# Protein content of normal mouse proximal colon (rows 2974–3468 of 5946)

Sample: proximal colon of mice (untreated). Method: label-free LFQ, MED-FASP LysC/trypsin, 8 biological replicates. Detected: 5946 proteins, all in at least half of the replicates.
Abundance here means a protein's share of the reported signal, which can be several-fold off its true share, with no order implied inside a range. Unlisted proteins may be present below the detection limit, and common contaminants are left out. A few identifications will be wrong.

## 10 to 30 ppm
gene name	protein name
Aaas	Aladin
Aars2	Alanine--tRNA ligase, mitochondrial
Abcf3	ATP-binding cassette sub-family F member 3
Abcg2	Broad substrate specificity ATP-binding cassette transporter ABCG2
Ablim1	Actin-binding LIM protein 1
Abraxas2	BRISC complex subunit Abraxas 2
Acbd5	Acyl-CoA-binding domain-containing protein 5
Acsl4	Long-chain-fatty-acid--CoA ligase 4
Actr1b	Beta-centractin
Adcy6	Adenylate cyclase type 6
Adgre5	Adhesion G protein-coupled receptor E5
Adprh	ADP-ribosylhydrolase ARH1
Adprs	ADP-ribosylhydrolase ARH3
Afg3l1	Mitochondrial inner membrane m-AAA protease component AFG3L1
Agfg1	Arf-GAP domain and FG repeat-containing protein 1
Agpat1	1-acyl-sn-glycerol-3-phosphate acyltransferase alpha
Akap1	A-kinase anchor protein 1, mitochondrial
Akr1b10	aldose reductase
Alcam	CD166 antigen
Aldh1a3	Retinaldehyde dehydrogenase 3
Aldh3b2	Aldehyde dehydrogenase family 3 member B2
Amfr	E3 ubiquitin-protein ligase AMFR
Ampd2	AMP deaminase 2
Amt	Aminomethyltransferase, mitochondrial
Ang4	Angiogenin-4
Ankrd13a	Ankyrin repeat domain-containing protein 13A
Ap1s1	AP-1 complex subunit sigma-1A
Ap3s1	AP-3 complex subunit sigma-1
Apoh	Beta-2-glycoprotein 1
App	Amyloid-beta precursor protein
Arfgap1	ADP-ribosylation factor GTPase-activating protein 1
Arfgap2	ADP-ribosylation factor GTPase-activating protein 2
Arhgap18	Rho GTPase-activating protein 18
Arhgef10l	Rho guanine nucleotide exchange factor 10-like protein
Arhgef2	Rho guanine nucleotide exchange factor 2
Arhgef5	Rho guanine nucleotide exchange factor 5
Arl8a	ADP-ribosylation factor-like protein 8A
Armc1	Armadillo repeat-containing protein 1
Armc8	Armadillo repeat-containing protein 8
Atp2b3	Calcium-transporting ATPase
Atp2b4	Plasma membrane calcium-transporting ATPase 4
Atp2c1	Calcium-transporting ATPase type 2C member 1
Atp9a	Probable phospholipid-transporting ATPase IIA
Atrx	Transcriptional regulator ATRX
Auh	Methylglutaconyl-CoA hydratase, mitochondrial
Avl9	Late secretory pathway protein AVL9 homolog
Babam1	BRISC and BRCA1-A complex member 1
Bag1	BAG family molecular chaperone regulator 1
Bag5	BAG family molecular chaperone regulator 5
Basp1	Brain acid soluble protein 1
Bid	BH3-interacting domain death agonist
Bola2	BolA-like protein 2
Btnl1	Butyrophilin-like protein 1
C2cd2l	Phospholipid transfer protein C2CD2L
Ca13	Carbonic anhydrase 13
Ca3	Carbonic anhydrase 3
Card19	Caspase recruitment domain-containing protein 19
Cc2d1b	Coiled-coil and C2 domain-containing protein 1B
Ccdc6	Coiled-coil domain-containing protein 6
Cd151	CD151 antigen
Cd34	Hematopoietic progenitor cell antigen CD34
Cd81	CD81 antigen
Cd82	CD82 antigen
Cd99	CD99 antigen
Cdc73	Parafibromin
Cdk6	Cyclin-dependent kinase 6
Cdx2	Homeobox protein CDX-2
Cept1	Choline/ethanolaminephosphotransferase 1
Cert1	Ceramide transfer protein
Chchd1	Small ribosomal subunit protein mS37
Chchd4	Mitochondrial intermembrane space import and assembly protein 40
Chchd6	MICOS complex subunit Mic25
Cherp	Calcium homeostasis endoplasmic reticulum protein
Chmp1a	Charged multivesicular body protein 1a
Chmp2b	Charged multivesicular body protein 2b
Chmp6	Charged multivesicular body protein 6
Ciao1	Probable cytosolic iron-sulfur protein assembly protein CIAO1
Ciao2b	Cytosolic iron-sulfur assembly component 2B
Ciapin1	Anamorsin
Clca3b	Chloride channel accessory 3B
Cldn15	Claudin-15
Clpx	ATP-dependent clpX-like chaperone, mitochondrial
Cnksr1	Connector enhancer of kinase suppressor of Ras 1
Cnot9	CCR4-NOT transcription complex subunit 9
Commd2	COMM domain-containing protein 2
Commd3	COMM domain-containing protein 3
Commd5	COMM domain-containing protein 5
Coq8b	Atypical kinase COQ8B, mitochondrial
Cpne2	Copine-2
Cpped1	Serine/threonine-protein phosphatase CPPED1
Creld2	Protein disulfide isomerase Creld2
Crnkl1	Crooked neck-like protein 1
Crybg1	Crystallin beta-gamma domain containing 1
Csrp2	Cysteine and glycine-rich protein 2
Cstf3	Cleavage stimulation factor subunit 3
Ctps2	CTP synthase 2
Ctsh	Pro-cathepsin H
Ctsz	Cathepsin Z
Cux1	Homeobox protein cut-like 1
Cwc15	Spliceosome-associated protein CWC15 homolog
Cwh43	PGAP2-interacting protein
Cyb5r1	NADH-cytochrome b5 reductase 1
Cyp27a1	Sterol 26-hydroxylase, mitochondrial
Dcun1d1	DCN1-like protein 1
Ddah2	Putative hydrolase DDAH2
Denr	Density-regulated protein
Deptor	DEP domain-containing mTOR-interacting protein
Dhrs3	Short-chain dehydrogenase/reductase 3
Dhx29	ATP-dependent RNA helicase DHX29
Dhx38	Pre-mRNA-splicing factor ATP-dependent RNA helicase PRP16
Diaph2	Protein diaphanous homolog 2
Dido1	Death-inducer obliterator 1
Dis3l2	DIS3-like exonuclease 2
Dlg3	Disks large homolog 3
Dnajc5	DnaJ homolog subfamily C member 5
Dock5	Dedicator of cytokinesis protein 5
Dpp9	Dipeptidyl peptidase 9
Drap1	Dr1-associated corepressor
Dtymk	Thymidylate kinase
Dusp23	Dual specificity protein phosphatase 23
Dynlt1	Dynein light chain Tctex-type 1
Dysf	Dysferlin
Echdc2	Enoyl-CoA hydratase domain-containing protein 2, mitochondrial
Edem3	ER degradation-enhancing alpha-mannosidase-like protein 3
Efnb1	Ephrin-B1
Eif2b2	Translation initiation factor eIF2B subunit beta
Eif2s3y	Eukaryotic translation initiation factor 2 subunit 3, Y-linked
Eif4g3	Eukaryotic translation initiation factor 4 gamma 3
Elp1	Elongator complex protein 1
Elp3	Elongator complex protein 3
Emc7	Endoplasmic reticulum membrane protein complex subunit 7
Eml1	Echinoderm microtubule-associated protein-like 1
Eno3	Beta-enolase
Enoph1	Enolase-phosphatase E1
Enpep	Glutamyl aminopeptidase
Ephb2	Ephrin type-B receptor 2
Epn1	Epsin-1
Eps8	Epidermal growth factor receptor kinase substrate 8
Ergic2	Endoplasmic reticulum-Golgi intermediate compartment protein 2
Exoc5	Exocyst complex component 5
Exoc7	Exocyst complex component 7
Exosc10	Exosome complex component 10
Exosc4	Exosome complex component RRP41
Fa2h	Fatty acid 2-hydroxylase
Fabp5	Fatty acid-binding protein 5
Fah	Fumarylacetoacetase
Fam177a1	Protein FAM177A1
Fam241b	Protein FAM241B
Far1	Fatty acyl-CoA reductase 1
Fbxl8	F-box/LRR-repeat protein 8
Fbxo22	F-box only protein 22
Fcho2	F-BAR domain only protein 2
Fhip1b	FHF complex subunit HOOK-interacting protein 1B
Fhit	Bis(5'-adenosyl)-triphosphatase
Filip1l	Filamin A-interacting protein 1-like
Fmr1	Fragile X messenger ribonucleoprotein 1
Fndc3a	Fibronectin type-III domain-containing protein 3A
Fnta	Protein farnesyltransferase/geranylgeranyltransferase type-1 subunit alpha
Focad	Focadhesin
Frmd8	FERM domain-containing protein 8
Fuca2	Plasma alpha-L-fucosidase
G6pc3	Glucose-6-phosphatase 3
Gal	Galanin peptides
Galnt2	Polypeptide N-acetylgalactosaminyltransferase 2
Gcg	Pro-glucagon
Ghitm	Growth hormone-inducible transmembrane protein
Gk	Glycerol kinase
Glmp	Glycosylated lysosomal membrane protein
Glod5	Glyoxalase domain-containing protein 5
Gm1123	CAR-like soluble protein
Gmpr2	GMP reductase 2
Gnpda1	Glucosamine-6-phosphate deaminase 1
Golm2	Protein GOLM2
Gorasp1	Golgi reassembly-stacking protein 1
Gosr2	Golgi SNAP receptor complex member 2
Gpat3	Glycerol-3-phosphate acyltransferase 3
Gpr108	Protein GPR108
Grk2	Beta-adrenergic receptor kinase 1
Gsk3a	Glycogen synthase kinase-3 alpha
Gys1	Glycogen [starch] synthase, muscle
Hars2	Histidine--tRNA ligase, mitochondrial
Hbs1l	HBS1-like protein
Hcls1	Hematopoietic lineage cell-specific protein
Heatr1	HEAT repeat-containing protein 1
Herc4	Probable E3 ubiquitin-protein ligase HERC4
Hgh1	Protein HGH1 homolog
Hmcn2	Hemicentin-2
Hrg	Histidine-rich glycoprotein
Hs1bp3	HCLS1-binding protein 3
Hspa12a	Heat shock 70 kDa protein 12A
Hspa14	Heat shock 70 kDa protein 14
Htatip2	Protein HTATIP2
Icam1	Intercellular adhesion molecule 1
Ier3ip1	Immediate early response 3-interacting protein 1
Ifi211	Interferon-activable protein 211
Ifi30	Gamma-interferon-inducible lysosomal thiol reductase
Ighv1-81	Immunoglobulin heavy variable 1-81
Igkv1-110	Ig kappa chain V-II region 26-10
Ik	Protein Red
Ikbkb	Inhibitor of nuclear factor kappa-B kinase subunit beta
Ints4	Integrator complex subunit 4
Irf2bp1	Interferon regulatory factor 2-binding protein 1
Irf2bp2	Interferon regulatory factor 2-binding protein 2
Itch	E3 ubiquitin-protein ligase Itchy
Itih3	Inter-alpha-trypsin inhibitor heavy chain H3
Itih4	Inter alpha-trypsin inhibitor, heavy chain 4
Jagn1	Protein jagunal homolog 1
Jpt1	Jupiter microtubule associated homolog 1
Kdelr1/Kdelr2	ER lumen protein-retaining receptor 1
Khnyn	Protein KHNYN
Klc1	Kinesin light chain 1
Kpna1	Importin subunit alpha-5
L2hgdh	L-2-hydroxyglutarate dehydrogenase, mitochondrial
Lactb	Serine beta-lactamase-like protein LACTB, mitochondrial
Lamb3	Laminin subunit beta-3
Lamtor3	Ragulator complex protein LAMTOR3
Larp4	La-related protein 4
Ldah	Lipid droplet-associated hydrolase
Ldb3	LIM domain-binding protein 3
Lemd3	Inner nuclear membrane protein Man1
Lgalsl	Galectin-related protein
Lipa	Lysosomal acid lipase/cholesteryl ester hydrolase
Lmf2	Lipase maturation factor 2
Lonp2	Lon protease homolog 2, peroxisomal
Lpo	Lactoperoxidase
Lrg1	Leucine-rich HEV glycoprotein
Lrrc19	Leucine-rich repeat-containing protein 19
Lsm4	U6 snRNA-associated Sm-like protein LSm4
Lsm6	U6 snRNA-associated Sm-like protein LSm6
Lsm7	U6 snRNA-associated Sm-like protein LSm7
Lsp1	Lymphocyte-specific protein 1
Lxn	Latexin
Ly75	Lymphocyte antigen 75
Lypd8l	EP1
Man1a2	Mannosyl-oligosaccharide 1,2-alpha-mannosidase IB
Map2k4	Dual specificity mitogen-activated protein kinase kinase 4
Mapkapk2	MAP kinase-activated protein kinase 2
Marchf5	E3 ubiquitin-protein ligase MARCHF5
Mboat7	Membrane-bound acylglycerophosphatidylinositol O-acyltransferase MBOAT7
Mcmbp	Mini-chromosome maintenance complex-binding protein
Mettl1	tRNA (guanine-N(7)-)-methyltransferase
Mfap4	Microfibril-associated glycoprotein 4
Mfn1	Mitofusin-1
Mgat2	Alpha-1,6-mannosyl-glycoprotein 2-beta-N-acetylglucosaminyltransferase
Mgat5	Alpha-1,6-mannosylglycoprotein 6-beta-N-acetylglucosaminyltransferase A
Mink1	Misshapen-like kinase 1
Mmgt1	ER membrane protein complex subunit 5
Mob2	MOB kinase activator 2
Mob4	MOB-like protein phocein
Mprip	Myosin phosphatase Rho-interacting protein
Mptx1	Pentraxin family member
Mptx2	Pentraxin family member
Mrpl14	Large ribosomal subunit protein uL14m
Mrpl24	Large ribosomal subunit protein uL24m
Mrpl40	Large ribosomal subunit protein mL40
Mrpl41	Large ribosomal subunit protein mL41
Mrpl46	Large ribosomal subunit protein mL46
Mrpl50	Large ribosomal subunit protein mL50
Mrpl55	Large ribosomal subunit protein mL55
Mrpl58	Large ribosomal subunit protein mL62
Mrps15	Small ribosomal subunit protein uS15m
Mrps21	Small ribosomal subunit protein bS21m
Mrps22	Small ribosomal subunit protein mS22
Mrps28	Small ribosomal subunit protein bS1m
Mrps35	Small ribosomal subunit protein mS35
Mrps7	Small ribosomal subunit protein uS7m
Msh2	DNA mismatch repair protein Msh2
Msh6	DNA mismatch repair protein Msh6
Msi2	RNA-binding protein Musashi homolog 2
Mta3	Metastasis-associated protein MTA3
Mtnd4	NADH-ubiquinone oxidoreductase chain 4
Muc17	Mucin 17, cell surface associated
Mxra7	Matrix-remodeling-associated protein 7
Mycbp	c-Myc-binding protein
Myd88	Myeloid differentiation primary response protein MyD88
Myef2	Myelin expression factor 2
Myl12a	Myosin, light chain 12A, regulatory, non-sarcomeric
Myo9b	Unconventional myosin-IXb
Naa10	N-alpha-acetyltransferase 10
Naa30	N-alpha-acetyltransferase 30
Naa50	N-alpha-acetyltransferase 50
Naip2	Baculoviral IAP repeat-containing protein 1b
Ncapd2	Condensin complex subunit 1
Nemf	Ribosome quality control complex subunit NEMF
Nfkb1	Nuclear factor NF-kappa-B p105 subunit
Nfu1	NFU1 iron-sulfur cluster scaffold homolog, mitochondrial
Nhp2	H/ACA ribonucleoprotein complex subunit 2
Nipbl	Nipped-B-like protein
Noc3l	Nucleolar complex protein 3 homolog
Npc2	NPC intracellular cholesterol transporter 2
Npl	N-acetylneuraminate lyase
Nt5c2	Cytosolic purine 5'-nucleotidase
Nudt14	Uridine diphosphate glucose pyrophosphatase NUDT14
Nudt4	Diphosphoinositol polyphosphate phosphohydrolase 2
Nup54	Nuclear pore complex protein Nup54
Nup88	Nuclear pore complex protein Nup88
Oasl1	2'-5'-oligoadenylate synthase-like protein 1
Odr4	Protein odr-4 homolog
Ogfr	Opioid growth factor receptor
Paip1	Polyadenylate-binding protein-interacting protein 1
Pakap	PALM2-AKAP2 fusion protein
Parl	Presenilin-associated rhomboid-like protein, mitochondrial
Parp12	Protein mono-ADP-ribosyltransferase PARP12
Pawr	PRKC apoptosis WT1 regulator protein
Pbrm1	Protein polybromo-1
Pcdh1	Protocadherin 1
Pdcd5	Programmed cell death protein 5
Pdcl3	Phosducin-like protein 3
Pde3a	cGMP-inhibited 3',5'-cyclic phosphodiesterase 3A
Pde4dip	Myomegalin
Pdk1	[Pyruvate dehydrogenase (acetyl-transferring)] kinase isozyme 1, mitochondrial
Pea15	Astrocytic phosphoprotein PEA-15
Pex14	Peroxisomal membrane protein PEX14
Pex16	Peroxisomal membrane protein PEX16
Pex19	Peroxisomal biogenesis factor 19
Pex6	Peroxisomal ATPase PEX6
Pfdn4	Prefoldin subunit 4
Pfdn5	Prefoldin subunit 5
Pfkfb2	6-phosphofructo-2-kinase/fructose-2,6-bisphosphatase 2
Pfkfb4	6-phosphofructo-2-kinase/fructose-2,6-bisphosphatase 4
Pgam5	Serine/threonine-protein phosphatase PGAM5, mitochondrial
Pgs1	CDP-diacylglycerol--glycerol-3-phosphate 3-phosphatidyltransferase, mitochondrial
Phldb1	Pleckstrin homology-like domain family B member 1
Piezo1	Piezo-type mechanosensitive ion channel component 1
Pigk	GPI-anchor transamidase
Pigo	GPI ethanolamine phosphate transferase 3, catalytic subunit
Pigu	GPI-anchor transamidase component PIGU
Pithd1	PITH domain-containing protein 1
Plaat3	Phospholipase A and acyltransferase 3
Plbd1	Phospholipase B-like 1
Plscr1	Phospholipid scramblase 1
Pm20d1	N-fatty-acyl-amino acid synthase/hydrolase PM20D1
Pnkp	Bifunctional polynucleotide phosphatase/kinase
Pnp2	Purine nucleoside phosphorylase
Pold2	DNA polymerase delta subunit 2
Polr2c	DNA-directed RNA polymerase II subunit RPB3
Pom121	Nuclear envelope pore membrane protein POM 121
Ppat	Amidophosphoribosyltransferase
Ppih	Peptidyl-prolyl cis-trans isomerase H
Ppil1	Peptidyl-prolyl cis-trans isomerase-like 1
Ppp1r12b	Protein phosphatase 1 regulatory subunit 12B
Ppp1r2	Protein phosphatase inhibitor 2
Ppp4c	Serine/threonine-protein phosphatase 4 catalytic subunit
Ppp4r1	Serine/threonine-protein phosphatase 4 regulatory subunit 1
Prkaca	cAMP-dependent protein kinase catalytic subunit alpha
Prp4k	Serine/threonine-protein kinase PRP4 homolog
Prpsap2	Phosphoribosyl pyrophosphate synthase-associated protein 2
Prune1	Exopolyphosphatase PRUNE1
Psen1	Presenilin-1
Psmb8	Proteasome subunit beta type-8
Psmd10	26S proteasome non-ATPase regulatory subunit 10
Psph	Phosphoserine phosphatase
Pter	N-acetyltaurine hydrolase
Ptpn23	Tyrosine-protein phosphatase non-receptor type 23
Pus7	Pseudouridylate synthase 7 homolog
Pygm	Glycogen phosphorylase, muscle form
Qpctl	Glutaminyl-peptide cyclotransferase-like protein
Qtrt1	Queuine tRNA-ribosyltransferase catalytic subunit 1
Rab11fip1	Rab11 family-interacting protein 1
Rab27a	Ras-related protein Rab-27A
Rab32	Ras-related protein Rab-32
Rab3gap1	Rab3 GTPase-activating protein catalytic subunit
Rabep1	Rab GTPase-binding effector protein 1
Rala	Ras-related protein Ral-A
Rap1gap	Rap1 GTPase-activating protein 1
Rbm10	RNA-binding protein 10
Rbm17	Splicing factor 45
Rbm22	Pre-mRNA-splicing factor RBM22
Rfc2	Replication factor C subunit 2
Rheb	GTP-binding protein Rheb
Ric8a	Chaperone Ric-8A
Riox1	Ribosomal oxygenase 1
Ripk1	Receptor-interacting serine/threonine-protein kinase 1
Rmdn1	Regulator of microtubule dynamics protein 1
Rnaset2b/Rnaset2a	Ribonuclease T2-B
Rnf31	E3 ubiquitin-protein ligase RNF31
Rnps1	RNA-binding protein with serine-rich domain 1
Rpia	Ribose-5-phosphate isomerase
Rpp30	Ribonuclease P protein subunit p30
Rraga/Rragb	Ras-related GTP-binding protein A
Rrm1	Ribonucleoside-diphosphate reductase large subunit
Rrp12	RRP12-like protein
Rufy1	RUN and FYVE domain-containing protein 1
S100a14	Protein S100-A14
Safb2	Scaffold attachment factor B2
Sbno1	Protein strawberry notch homolog 1
Scfd2	Sec1 family domain-containing protein 2
Scly	Selenocysteine lyase
Sdhd	Succinate dehydrogenase [ubiquinone] cytochrome b small subunit, mitochondrial
Sel1l3	Protein sel-1 homolog 3
Selenom	Selenoprotein M
Selenot	Thioredoxin reductase-like selenoprotein T
Serpina3n	Serine protease inhibitor A3N
Sf3b4	Splicing factor 3B subunit 4
Sft2d2	Vesicle transport protein SFT2B
Sh2b1	SH2B adapter protein 1
Sh3glb2	Endophilin-B2
Shroom3	Protein Shroom3
Siae	Sialate O-acetylesterase
Sil1	Nucleotide exchange factor SIL1
Skic8	Superkiller complex protein 8
Slain2	SLAIN motif-containing protein 2
Slc12a8	Solute carrier family 12 member 8
Slc29a1	Equilibrative nucleoside transporter 1
Slc30a5	Proton-coupled zinc antiporter SLC30A5
Slc39a11	Zinc transporter ZIP11
Slc39a7	Zinc transporter SLC39A7
Slc4a1	Band 3 anion transport protein
Smarcc1	SWI/SNF complex subunit SMARCC1
Smc4	Structural maintenance of chromosomes protein 4
Snap23	Synaptosomal-associated protein 23
Snx27	Sorting nexin-27
Snx7	Sorting nexin-7
Soat1	Sterol O-acyltransferase 1
Spag9	C-Jun-amino-terminal kinase-interacting protein 4
Spcs1	Signal peptidase complex subunit 1
Spen	Msx2-interacting protein
Srp19	Signal recognition particle 19 kDa protein
Srsf9	Serine/arginine-rich splicing factor 9
St3gal4	CMP-N-acetylneuraminate-beta-galactosamide-alpha-2,3-sialyltransferase 4
Stam	Signal transducing adapter molecule 1
Stam2	Signal transducing adapter molecule 2
Stambp	STAM-binding protein
Stim2	Stromal interaction molecule 2
Stx16	Syntaxin-16
Stx17	Syntaxin-17
Stx7	Syntaxin-7
Stxbp1	Syntaxin-binding protein 1
Sumo1	Small ubiquitin-related modifier 1
Sytl1	Synaptotagmin-like protein 1
Tamm41	Phosphatidate cytidylyltransferase, mitochondrial
Tap1	Antigen peptide transporter 1
Tapbpl	Tapasin-related protein
Tbl1xr1	F-box-like/WD repeat-containing protein TBL1XR1
Tex10	Testis-expressed protein 10
Tex264	Testis-expressed protein 264 homolog
Thoc1	THO complex subunit 1
Tiprl	TIP41-like protein
Tmem45b	Transmembrane protein 45B
Tmem63b	Mechanosensitive cation channel TMEM63B
Tmtc3	Protein O-mannosyl-transferase TMTC3
Tmub1	Transmembrane and ubiquitin-like domain-containing protein 1
Tns3	Tensin-3
Tollip	Toll-interacting protein
Top2a	DNA topoisomerase 2-alpha
Tpk1	Thiamine pyrophosphokinase 1
Trappc11	Trafficking protein particle complex subunit 11
Trappc13	Trafficking protein particle complex subunit 13
Trim14	Tripartite motif-containing protein 14
Trip10	Cdc42-interacting protein 4
Trmt2a	tRNA (uracil-5-)-methyltransferase homolog A
Trp53i11	Tumor protein p53-inducible protein 11
Tspan13	Tetraspanin-13
Tspan15	Tetraspanin-15
Ttc39b	Tetratricopeptide repeat protein 39B
Txlna	Alpha-taxilin
Txnrd2	Thioredoxin reductase 2, mitochondrial
Uba3	NEDD8-activating enzyme E1 catalytic subunit
Ube2j1	Ubiquitin-conjugating enzyme E2 J1
Ube2v2	Ubiquitin-conjugating enzyme E2 variant 2
Ube4b	Ubiquitin conjugation factor E4 B
Uchl5	Ubiquitin carboxyl-terminal hydrolase isozyme L5
Uckl1	Uridine-cytidine kinase-like 1
Ugt2b17	UDP-glucuronosyltransferase 2B17
Upp1	Uridine phosphorylase 1
Vamp8	Vesicle-associated membrane protein 8
Vcan	Versican core protein
Vps18	Vacuolar protein sorting-associated protein 18 homolog
Vps26c	Vacuolar protein sorting-associated protein 26C
Vps33a	Vacuolar protein sorting-associated protein 33A
Vps33b	Vacuolar protein sorting-associated protein 33B
Vps36	Vacuolar protein-sorting-associated protein 36
Vps50	Syndetin
Vsig10	V-set and immunoglobulin domain-containing protein 10
Vwa1	von Willebrand factor A domain-containing protein 1
Vwf	von Willebrand factor
Washc4	WASH complex subunit 4
Washc5	WASH complex subunit 5
Wdr26	WD repeat-containing protein 26
Wdr43	WD repeat-containing protein 43
Wdr48	WD repeat-containing protein 48
Wipf1	WAS/WASL-interacting protein family member 1
Wwp2	NEDD4-like E3 ubiquitin-protein ligase WWP2
Xpo4	Exportin-4
Yipf1	Protein YIPF1
Yipf6	Protein YIPF6
Yme1l1	ATP-dependent zinc metalloprotease YME1L1
Ythdc2	3'-5' RNA helicase YTHDC2
Zbtb7b	Zinc finger and BTB domain-containing protein 7B
Zc3h11a	Zinc finger CCCH domain-containing protein 11A
Zc3hc1	Zinc finger C3HC-type protein 1
Zfr	Zinc finger RNA-binding protein
Znf326	DBIRD complex subunit ZNF326
Znfx1	NFX1-type zinc finger-containing protein 1
Zw10	Centromere/kinetochore protein zw10 homolog